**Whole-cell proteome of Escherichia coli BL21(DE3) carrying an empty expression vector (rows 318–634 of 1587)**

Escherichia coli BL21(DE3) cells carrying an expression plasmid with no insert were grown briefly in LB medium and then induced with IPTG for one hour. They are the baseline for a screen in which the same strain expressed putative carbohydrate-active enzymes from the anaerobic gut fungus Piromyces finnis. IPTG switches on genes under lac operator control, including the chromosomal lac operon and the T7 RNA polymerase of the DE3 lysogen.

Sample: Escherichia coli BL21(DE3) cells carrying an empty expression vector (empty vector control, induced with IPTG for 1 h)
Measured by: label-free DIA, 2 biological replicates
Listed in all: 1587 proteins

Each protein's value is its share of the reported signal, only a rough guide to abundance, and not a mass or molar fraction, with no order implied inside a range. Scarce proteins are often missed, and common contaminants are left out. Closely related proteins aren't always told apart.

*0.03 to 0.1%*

| symbol | protein name |
| --- | --- |
| acrB | Multidrug efflux pump subunit AcrB |
| ais | Lipopolysaccharide core heptose(II)-phosphate phosphatase |
| amn | AMP nucleosidase |
| argB | Acetylglutamate kinase |
| argS | Arginine--tRNA ligase |
| argT | Lysine/arginine/ornithine-binding periplasmic protein |
| aroG | Phospho-2-dehydro-3-deoxyheptonate aldolase, Phe-sensitive |
| artI | Putative ABC transporter arginine-binding protein 2 |
| asnA | Aspartate--ammonia ligase |
| astC | Succinylornithine transaminase |
| atpE | ATP synthase subunit c |
| bamB | Outer membrane protein assembly factor BamB |
| bamD | Outer membrane protein assembly factor BamD |
| bcp | Peroxiredoxin Bcp |
| bglX | Periplasmic beta-glucosidase |
| btuE | Thioredoxin/glutathione peroxidase BtuE |
| carA | Carbamoyl phosphate synthase small chain |
| clpP | ATP-dependent Clp protease proteolytic subunit |
| cnoX | Chaperedoxin |
| cpxR | Transcriptional regulatory protein CpxR |
| cra | Catabolite repressor/activator |
| cspA | Cold shock protein CspA |
| curA | NADPH-dependent curcumin reductase |
| cydB | Cytochrome bd-I ubiquinol oxidase subunit 2 |
| cysI | Sulfite reductase [NADPH] hemoprotein beta-component |
| cysP | Thiosulfate-binding protein |
| cysS | Cysteine--tRNA ligase |
| dacC | D-alanyl-D-alanine carboxypeptidase DacC |
| dadA | D-amino acid dehydrogenase |
| dcp | Dipeptidyl carboxypeptidase |
| degP | Periplasmic serine endoprotease DegP |
| degQ | Periplasmic pH-dependent serine endoprotease DegQ |
| deoA | Thymidine phosphorylase |
| dhaK | PEP-dependent dihydroxyacetone kinase, dihydroxyacetone-binding subunit DhaK |
| dksA | RNA polymerase-binding transcription factor DksA |
| dnaB | Replicative DNA helicase DnaB |
| dnaJ | Chaperone protein DnaJ |
| dolP | Outer membrane lipoprotein DolP |
| dsbA | Thiol:disulfide interchange protein DsbA |
| dxs | 1-deoxy-D-xylulose-5-phosphate synthase |
| eda | KHG/KDPG aldolase |
| efp | Elongation factor P |
| elbB | Glyoxalase ElbB |
| erpA | Iron-sulfur cluster insertion protein ErpA |
| fabA | 3-hydroxydecanoyl-[acyl-carrier-protein] dehydratase |
| fabD | Malonyl CoA-acyl carrier protein transacylase |
| fabH | Beta-ketoacyl-[acyl-carrier-protein] synthase III |
| fadH | 2,4-dienoyl-CoA reductase [(2E)-enoyl-CoA-producing] |
| fbaB | Fructose-bisphosphate aldolase class 1 |
| fbp | Fructose-1,6-bisphosphatase class 1 |
| fdhE | Protein FdhE |
| fdoG | Formate dehydrogenase-O major subunit |
| ffh | Signal recognition particle protein |
| frdA | Fumarate reductase flavoprotein subunit |
| fre | NAD(P)H-flavin reductase |
| ftsA | Cell division protein FtsA |
| ftsY | Signal recognition particle receptor FtsY |
| fumC | Fumarate hydratase class II |
| fur | Ferric uptake regulation protein |
| gabD | Succinate-semialdehyde dehydrogenase [NADP(+)] GabD |
| galS | HTH-type transcriptional regulator GalS |
| galU | UTP--glucose-1-phosphate uridylyltransferase |
| gatY | D-tagatose-1,6-bisphosphate aldolase subunit GatY |
| ghrB | Glyoxylate/hydroxypyruvate reductase B |
| glcB | Malate synthase G |
| glgA | Glycogen synthase |
| glgC | Glucose-1-phosphate adenylyltransferase |
| glgP | Glycogen phosphorylase |
| glk | Glucokinase |
| glmM | Phosphoglucosamine mutase |
| glmU | Bifunctional protein GlmU |
| glpD | Aerobic glycerol-3-phosphate dehydrogenase |
| glrR | Transcriptional regulatory protein GlrR |
| gltB | Glutamate synthase [NADPH] large chain |
| gor | Glutathione reductase |
| gpr | L-glyceraldehyde 3-phosphate reductase |
| grxD | Glutaredoxin 4 |
| gshA | Glutamate--cysteine ligase |
| gstA | Glutathione S-transferase GstA |
| gstB | Glutathione S-transferase GstB |
| hemX | Protein HemX |
| hisB | Histidine biosynthesis bifunctional protein HisB |
| hisF | Imidazole glycerol phosphate synthase subunit HisF |
| hisJ | Histidine-binding periplasmic protein |
| hpf | Ribosome hibernation promoting factor |
| hpt | Hypoxanthine phosphoribosyltransferase |
| hsdR | Type I restriction enzyme EcoKI endonuclease subunit |
| hslO | 33 kDa chaperonin |
| iadA | Isoaspartyl dipeptidase |
| ilvD | Dihydroxy-acid dehydratase |
| ilvE | Branched-chain-amino-acid aminotransferase |
| kdgR | HTH-type transcriptional regulator KdgR |
| ldhA | D-lactate dehydrogenase |
| lipA | Lipoyl synthase |
| lldD | L-lactate dehydrogenase |
| lpoB | Penicillin-binding protein activator LpoB |
| lptB | Lipopolysaccharide export system ATP-binding protein LptB |
| luxS | S-ribosylhomocysteine lyase |
| maeA | NAD-dependent malic enzyme |
| malF | Maltose/maltodextrin transport system permease protein MalF |
| malQ | 4-alpha-glucanotransferase |
| manA | Mannose-6-phosphate isomerase |
| manX | PTS system mannose-specific EIIAB component |
| mdoG | Glucans biosynthesis protein G |
| menB | 1,4-dihydroxy-2-naphthoyl-CoA synthase |
| metQ | D-methionine-binding lipoprotein MetQ |
| mfd | Transcription-repair-coupling factor |
| miaB | tRNA-2-methylthio-N(6)-dimethylallyladenosine synthase |
| minE | Cell division topological specificity factor |
| mlaC | Intermembrane phospholipid transport system binding protein MlaC |
| mlaD | Intermembrane phospholipid transport system binding protein MlaD |
| mnmA | tRNA-specific 2-thiouridylase MnmA |
| msrA | Peptide methionine sulfoxide reductase MsrA |
| mtnN | 5'-methylthioadenosine/S-adenosylhomocysteine nucleosidase |
| mukB | Chromosome partition protein MukB |
| murA | UDP-N-acetylglucosamine 1-carboxyvinyltransferase |
| murC | UDP-N-acetylmuramate--L-alanine ligase |
| murE | UDP-N-acetylmuramoyl-L-alanyl-D-glutamate--2,6-diaminopimelate ligase |
| nanA | N-acetylneuraminate lyase |
| narL | Nitrate/nitrite response regulator protein NarL |
| ndh | Type II NADH:quinone oxidoreductase |
| nemA | N-ethylmaleimide reductase |
| nfsA | Oxygen-insensitive NADPH nitroreductase |
| nfsB | Oxygen-insensitive NAD(P)H nitroreductase |
| nuoI | NADH-quinone oxidoreductase subunit I |
| nusG | Transcription termination/antitermination protein NusG |
| ompF | Outer membrane porin F |
| ompR | DNA-binding dual transcriptional regulator OmpR |
| oppD | Oligopeptide transport ATP-binding protein OppD |
| oppF | Oligopeptide transport ATP-binding protein OppF |
| osmY | Osmotically-inducible protein Y |
| panC | Pantothenate synthetase |
| patZ | Peptidyl-lysine N-acetyltransferase PatZ |
| pdxB | Erythronate-4-phosphate dehydrogenase |
| pflA | Pyruvate formate-lyase 1-activating enzyme |
| pheS | Phenylalanine--tRNA ligase alpha subunit |
| pmbA | Metalloprotease PmbA |
| poxB | Pyruvate dehydrogenase [ubiquinone] |
| ppa | Inorganic pyrophosphatase |
| ppiA | Peptidyl-prolyl cis-trans isomerase A |
| prc | Tail-specific protease |
| prfA | Peptide chain release factor RF1 |
| prfB | Peptide chain release factor RF2 |
| proA | Gamma-glutamyl phosphate reductase |
| proQ | RNA chaperone ProQ |
| pssA | CDP-diacylglycerol--serine O-phosphatidyltransferase PssA |
| purB | Adenylosuccinate lyase |
| rfbA | Glucose-1-phosphate thymidylyltransferase 1 |
| rhlB | ATP-dependent RNA helicase RhlB |
| rodZ | Cytoskeleton protein RodZ |
| rpe | Ribulose-phosphate 3-epimerase |
| rpiA | Ribose-5-phosphate isomerase A |
| rpmA | Large ribosomal subunit protein bL27 |
| rpmE | Large ribosomal subunit protein bL31 |
| rpsO | Small ribosomal subunit protein uS15 |
| rpsT | Small ribosomal subunit protein bS20 |
| rraA | Regulator of ribonuclease activity A |
| rsmH | Ribosomal RNA small subunit methyltransferase H |
| rsmI | Ribosomal RNA small subunit methyltransferase I |
| sdaA | L-serine dehydratase 1 |
| secB | Protein-export protein SecB |
| selD | Selenide, water dikinase |
| serA | D-3-phosphoglycerate dehydrogenase |
| solA | N-methyl-L-tryptophan oxidase |
| speA | Biosynthetic arginine decarboxylase |
| srmB | ATP-dependent RNA helicase SrmB |
| ssb | Single-stranded DNA-binding protein |
| sseA | 3-mercaptopyruvate sulfurtransferase |
| thrA | Bifunctional aspartokinase/homoserine dehydrogenase 1 |
| thrC | Threonine synthase |
| tldD | Metalloprotease TldD |
| tolB | Tol-Pal system protein TolB |
| topA | DNA topoisomerase 1 |
| treA | Periplasmic trehalase |
| treC | Trehalose-6-phosphate hydrolase |
| trxB | Thioredoxin reductase |
| tyrB | Aromatic-amino-acid aminotransferase |
| ubiD | 3-octaprenyl-4-hydroxybenzoate carboxy-lyase |
| ucpA | Oxidoreductase UcpA |
| ugd | UDP-glucose 6-dehydrogenase |
| ugpB | sn-glycerol-3-phosphate-binding periplasmic protein UgpB |
| upp | Uracil phosphoribosyltransferase |
| uspE | Universal stress protein E |
| uspF | Universal stress protein F |
| uspG | Universal stress protein UP12 |
| uvrA | UvrABC system protein A |
| uvrB | UvrABC system protein B |
| uxuA | Mannonate dehydratase |
| yadG | Uncharacterized ABC transporter ATP-binding protein YadG |
| yahK | Aldehyde reductase YahK |
| yahO | Uncharacterized protein YahO |
| yajO | 1-deoxyxylulose-5-phosphate synthase YajO |
| ybeZ | PhoH-like protein |
| ybiT | Probable ATP-binding protein YbiT |
| ycaC | Probable hydrolase YcaC |
| ycbX | Uncharacterized protein YcbX |
| yccU | Uncharacterized protein YccU |
| yceF | 7-methyl-GTP pyrophosphatase |
| ychF | Ribosome-binding ATPase YchF |
| ydbK | Probable pyruvate-flavodoxin oxidoreductase |
| ydeN | Uncharacterized sulfatase YdeN |
| ydgH | Protein YdgH |
| ydgJ | Uncharacterized oxidoreductase YdgJ |
| ydjA | Putative NAD(P)H nitroreductase YdjA |
| yebC | Probable transcriptional regulatory protein YebC |
| yfbU | UPF0304 protein YfbU |
| ygeY | Uncharacterized protein YgeY |
| ygfK | Putative oxidoreductase YgfK |
| ygiN | Probable quinol monooxygenase YgiN |
| yhbW | Luciferase-like monooxygenase |
| yibN | Uncharacterized protein YibN |
| yicC | Endoribonuclease YicC |
| yjiM | Putative dehydratase subunit YjiM |
| yniA | Probable ketoamine kinase YniA |
| yqhD | NADPH-dependent aldehyde reductase YqhD |
| yrdA | Protein YrdA |

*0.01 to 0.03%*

| gene name | description |
| --- | --- |
| arcB | Aerobic respiration control sensor protein ArcB |
| argD | Acetylornithine/succinyldiaminopimelate aminotransferase |
| argE | Acetylornithine deacetylase |
| arnC | Undecaprenyl-phosphate 4-deoxy-4-formamido-L-arabinose transferase |
| aroC | Chorismate synthase |
| aroK | Shikimate kinase 1 |
| asmA | Protein AsmA |
| bglA | 6-phospho-beta-glucosidase BglA |
| can | Carbonic anhydrase 2 |
| cyoB | Cytochrome bo(3) ubiquinol oxidase subunit 1 |
| cysE | Serine acetyltransferase |
| cysQ | 3'(2'),5'-bisphosphate nucleotidase CysQ |
| dctA | Aerobic C4-dicarboxylate transport protein |
| ddlB | D-alanine--D-alanine ligase B |
| der | GTPase Der |
| dkgA | Methylglyoxal reductase DkgA |
| dnaA | Chromosomal replication initiator protein DnaA |
| dnaN | Beta sliding clamp |
| dppD | Dipeptide transport ATP-binding protein DppD |
| folC | Dihydrofolate synthase/folylpolyglutamate synthase |
| folD | Bifunctional protein FolD |
| frdB | Fumarate reductase iron-sulfur subunit |
| galF | UTP--glucose-1-phosphate uridylyltransferase |
| gcvH | Glycine cleavage system H protein |
| gloC | Hydroxyacylglutathione hydrolase GloC |
| glyQ | Glycine--tRNA ligase alpha subunit |
| grxC | Glutaredoxin 3 |
| hemC | Porphobilinogen deaminase |
| hemY | Protein HemY |
| hflX | GTPase HflX |
| hisG | ATP phosphoribosyltransferase |
| hrpA | ATP-dependent RNA helicase HrpA |
| hslV | ATP-dependent protease subunit HslV |
| hxpA | Hexitol phosphatase A |
| ihfB | Integration host factor subunit beta |
| infA | Translation initiation factor IF-1 |
| iscU | Iron-sulfur cluster assembly scaffold protein IscU |
| lacA | Galactoside O-acetyltransferase |
| lolB | Outer-membrane lipoprotein LolB |
| lpoA | Penicillin-binding protein activator LpoA |
| lptD | LPS-assembly protein LptD |
| mak | Fructokinase |
| map | Methionine aminopeptidase |
| mrcB | Penicillin-binding protein 1B |
| mrp | Iron-sulfur cluster carrier protein |
| murD | UDP-N-acetylmuramoylalanine--D-glutamate ligase |
| nagE | PTS system N-acetylglucosamine-specific EIICBA component |
| nfuA | Fe/S biogenesis protein NfuA |
| nrdB | Ribonucleoside-diphosphate reductase 1 subunit beta |
| nuoE | NADH-quinone oxidoreductase subunit E |
| ompX | Outer membrane protein X |
| osmE | Osmotically-inducible putative lipoprotein OsmE |
| oxyR | DNA-binding transcriptional dual regulator OxyR |
| plsB | Glycerol-3-phosphate acyltransferase |
| pntA | NAD(P) transhydrogenase subunit alpha |
| ppiB | Peptidyl-prolyl cis-trans isomerase B |
| ppx | Exopolyphosphatase |
| preT | NAD-dependent dihydropyrimidine dehydrogenase subunit PreT |
| prfC | Peptide chain release factor RF3 |
| prmB | Ribosomal protein uL3 glutamine methyltransferase |
| proB | Glutamate 5-kinase |
| proC | Pyrroline-5-carboxylate reductase |
| psd | Phosphatidylserine decarboxylase proenzyme |
| pspA | Phage shock protein A |
| purC | Phosphoribosylaminoimidazole-succinocarboxamide synthase |
| purU | Formyltetrahydrofolate deformylase |
| pyrB | Aspartate carbamoyltransferase catalytic subunit |
| qorA | Quinone oxidoreductase 1 |
| rapA | RNA polymerase-associated protein RapA |
| rnb | Exoribonuclease 2 |
| rpmF | Large ribosomal subunit protein bL32 |
| rsmA | Ribosomal RNA small subunit methyltransferase A |
| secY | Protein translocase subunit SecY |
| serB | Phosphoserine phosphatase |
| speB | Agmatinase |
| treB | PTS system trehalose-specific EIIBC component |
| tsx | Nucleoside-specific channel-forming protein Tsx |
| usg | USG-1 protein |
| xthA | Exodeoxyribonuclease III |
| yajG | Uncharacterized lipoprotein YajG |
| ybeL | Uncharacterized protein YbeL |
| ybfF | Esterase YbfF |
| ybgI | GTP cyclohydrolase 1 type 2 homolog |
| ybjP | Uncharacterized lipoprotein YbjP |
| yceI | Protein YceI |
| ycfP | UPF0227 protein YcfP |
| yciO | Uncharacterized protein YciO |
| ydcL | Uncharacterized lipoprotein YdcL |
| ydhF | Oxidoreductase YdhF |
| yebE | Inner membrane protein YebE |
| yecA | Uncharacterized protein YecA |
| yeeZ | Protein YeeZ |
| ygeW | Putative carbamoyltransferase YgeW |
| yghU | Disulfide-bond oxidoreductase YghU |
| yhbS | Uncharacterized N-acetyltransferase YhbS |
| yhgF | Protein YhgF |
| yhhX | Uncharacterized oxidoreductase YhhX |
| yiaF | Uncharacterized protein YiaF |
| yidA | Sugar phosphatase YidA |
| zapB | Cell division protein ZapB |
| zipA | Cell division protein ZipA |